== engB (Probable GTP-binding protein EngB) in Pseudomonas putida ==

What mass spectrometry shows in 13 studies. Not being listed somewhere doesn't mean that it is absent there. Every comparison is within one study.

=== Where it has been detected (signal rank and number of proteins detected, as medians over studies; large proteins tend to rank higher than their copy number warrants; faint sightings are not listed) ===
• cultured cells | no. 970 of 2000 (13 studies, middle half 900 to 1200)

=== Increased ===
• 1 g/L isoprenol vs glucose, in Pseudomonas putida KT2440 wild-type cells carrying plasmid pTE518: 2× (n=2)
• 2 g/L isoprenol vs glucose, in Pseudomonas putida KT2440 wild-type cells carrying plasmid pTE518: 2.1× (n=2)

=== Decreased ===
• CRISPRi PP_0368+PP_0751+PP_0812+PP_0815 vs control strain, in Pseudomonas putida KT2440 CRISPRi strains engineered for isoprenol production: 2× (n=3)